Rattus norvegicus Rrbp1 Ribosome-binding protein 1

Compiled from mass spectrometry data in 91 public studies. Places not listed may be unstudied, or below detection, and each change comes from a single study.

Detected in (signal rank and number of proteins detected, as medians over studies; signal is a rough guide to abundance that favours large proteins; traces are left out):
- R28 cells — no. 13 of 4200 (1 study)
- neurointermediate lobe of pituitary — no. 48 of 7400 (2 studies, 35 to 61)
- cardiomyocyte-neuron co-culture — no. 42 of 2500 (1 study)
- RCS cells — no. 57 of 3400 (1 study)
- INS-1 cells — no. 93 of 5000 (1 study)
- oligodendrocyte precursor cells — no. 87 of 3400 (1 study)
- INS-1E cells — no. 140 of 6300 (2 studies, 12 to 260)
- liver microtissues — no. 51 of 880 (1 study)
- cardiomyocytes — no. 110 of 4200 (2 studies, 63 to 160)
- cardiac fibroblasts — no. 96 of 2800 (1 study)
- Sertoli cells — no. 140 of 4400 (1 study)
- skin — no. 61 of 780 (1 study)
- submandibular gland — no. 160 of 4700 (1 study)
- prostate — no. 180 of 3900 (1 study)
- heart primordium — no. 260 of 7200 (1 study)
- primitive heart tube — no. 280 of 7100 (1 study)
- bone marrow mesenchymal stromal cells — no. 300 of 7300 (1 study)
- biotube graft — no. 140 of 1600 (1 study)
- spermatocytes — no. 240 of 4300 (1 study)
- NR8383 cells — no. 330 of 6000 (1 study)
- astrocytes — no. 200 of 2200 (2 studies, 91 to 310)
- periodontal ligament — no. 120 of 600 (1 study)
- left atrium — no. 380 of 5600 (1 study)
- spermatids — no. 330 of 4200 (1 study)
- right atrium — no. 400 of 5700 (1 study)
- liver — no. 320 of 3500 (9 studies, middle half 180 to 470)
- atrial cardiomyocytes — no. 410 of 4400 (1 study)
- colon — no. 300 of 1800 (1 study)
- right ventricle — no. 600 of 5300 (1 study)
- left ventricle — no. 630 of 5400 (1 study)
- cultured neuronal cells — no. 890 of 6300 (1 study)
- nucleus accumbens — no. 970 of 5900 (2 studies, 850 to 1100)
- thymus — no. 780 of 3800 (1 study)
- lung — no. 1100 of 7600 (2 studies, 700 to 1500)
- primary hepatocytes — no. 630 of 2200 (1 study)
- medial prefrontal cortex — no. 920 of 4500 (1 study)
- cortical neurons — no. 870 of 3300 (2 studies, 540 to 1200)
- heart — no. 980 of 4200 (9 studies, middle half 790 to 1600)
- heart left ventricle — no. 880 of 3300 (4 studies, 270 to 1700)
- spinal cord — no. 1300 of 6700 (2 studies, 530 to 2000)
- skeletal muscle — no. 930 of 3400 (1 study)
- cochlea — no. 770 of 2000 (1 study)
- kidney — no. 1400 of 6200 (4 studies, 1100 to 1400)
- bronchoalveolar lavage fluid — no. 580 of 1100 (1 study)
- testis — no. 1200 of 4400 (2 studies)
- glomerulus — no. 1400 of 6200 (1 study)
- ependymal cells — no. 670 of 1100 (1 study)
- kidney tubules — no. 1600 of 5900 (1 study)
- trigeminal ganglion — no. 1400 of 4800 (1 study)
- cerebellar white matter — no. 1500 of 4900 (1 study)
- hippocampus — no. 1500 of 4400 (9 studies, middle half 710 to 2100)
- blood — no. 890 of 1400 (1 study)
- cerebellum molecular layer — no. 1900 of 5100 (1 study)
- frontal cortex — no. 2000 of 5800 (2 studies, 950 to 3100)
- medial amygdala — no. 1800 of 4500 (1 study)
- cerebral cortex — no. 1700 of 3900 (1 study)
- PC12 cells — no. 1800 of 3700 (2 studies, 1600 to 2000)
- brain — no. 1900 of 3900 (3 studies, 700 to 2100)
- neocortex — no. 1700 of 3300 (1 study)

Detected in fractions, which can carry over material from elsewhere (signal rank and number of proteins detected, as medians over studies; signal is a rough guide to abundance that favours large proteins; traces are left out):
- L6 myoblasts, membranes — no. 30 of 6200 (1 study)
- right ventricle, mitochondria — no. 43 of 2500 (1 study)
- INS-1E cells, membranes — no. 88 of 9300 (1 study)
- liver, microsomes — no. 140 of 5400 (1 study)
- cardiomyocytes, membranes and myofilaments — no. 84 of 1500 (1 study)
- frontal cortex, synaptosomes — no. 390 of 6700 (1 study)
- hippocampus, synaptoneurosomes — no. 430 of 3800 (1 study)
- INS-1E cells, nucleus — no. 940 of 9300 (1 study)

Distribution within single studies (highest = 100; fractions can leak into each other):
- liver 100, testis 25, kidney 25, brain 15
- fractions of INS-1E cells: membranes 100, whole 41, nucleus 16, cytoplasm 1

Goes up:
- doxorubicin vs saline, in hearts of young Sprague-Dawley rats, males and females pooled: 1.6-fold (n=6)
- NHE6 knockout vs wild type, in hippocampus of 8.5-month-old male rats: 1.3-fold (n=7)
- pregnancy (day 18 of gestation) vs non-pregnant, in liver of adult female Wistar rats: 1.8-fold (n=7)
- Tbx18 transduction vs GFP transduction, in neonatal rat ventricular myocytes in culture: 1.5-fold (n=5)

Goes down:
- thapsigargin 200 nM (16 h) vs untreated, in rat INS-1E insulinoma cells: 1.6-fold (n=2)
- thapsigargin 200 nM (24 h) vs untreated, in rat INS-1E insulinoma cells: 1.7-fold (n=2)
- 3 days of differentiation vs undifferentiated myoblasts, in membrane-enriched fraction of rat L6 myoblast cell line differentiated into myotubes: 2.5-fold (n=3)
- 7-day myotubes vs undifferentiated myoblasts, in membrane-enriched fraction of rat L6 myoblast cell line differentiated into myotubes: 4-fold (n=3)

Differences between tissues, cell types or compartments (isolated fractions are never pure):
- brain vs liver, in Rattus norvegicus: 5.8-fold lower (n=3)
- C6 glioma cells vs astrocytes, in Rattus norvegicus: 1.7-fold lower (n=11)
- defect callus with scaffold vs contralateral bone, non-diabetic rats, 21 days, in femoral bone tissue of rats: 1.7-fold higher (n=4)
- defect callus with scaffold vs contralateral bone, diabetic rats, 21 days, in femoral bone tissue of rats: 1.8-fold higher (n=4)
- cytoplasm vs total lysate, in Rattus norvegicus INS-1E cells: 41-fold lower (n=3)
- membrane fraction vs total lysate, in Rattus norvegicus INS-1E cells: 2-fold higher (n=3)
- nucleus vs total lysate, in Rattus norvegicus INS-1E cells: 2.7-fold lower (n=3)
- kidney vs liver, in Rattus norvegicus: 4-fold lower (n=3)
- left atrium vs left ventricle, in heart tissue of rats: 1.7-fold higher (n=3)
- right atrium vs right ventricle, in heart tissue of rats: 1.5-fold higher (n=3)
- testis vs liver, in Rattus norvegicus: 2.9-fold lower (n=3)

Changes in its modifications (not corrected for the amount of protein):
- S635 phosphorylation (F1M853): cyclosporine A (3 days) vs saline vehicle, in kidney of Wistar rats: 1.5-fold higher (n=4)